**rps1501 – Small ribosomal subunit protein uS19A, Schizosaccharomyces pombe [O94715]**

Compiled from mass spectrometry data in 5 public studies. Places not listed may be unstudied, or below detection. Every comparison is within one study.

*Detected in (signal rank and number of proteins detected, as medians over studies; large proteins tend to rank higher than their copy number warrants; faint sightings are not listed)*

  cultured cells | rank 530 of 2400 (4 studies, 180 to 550)

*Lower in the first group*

  phosphate-free medium for 4 h vs before starvation — Schizosaccharomyces pombe whole-cell lysates — 1.5x
  phosphate-free medium for 8 h vs before starvation — Schizosaccharomyces pombe whole-cell lysates — 2.9x
  phosphate-free medium for 12 h vs before starvation — Schizosaccharomyces pombe whole-cell lysates — 3.5x
  phosphate-free medium for 24 h vs before starvation — Schizosaccharomyces pombe whole-cell lysates — 4.8x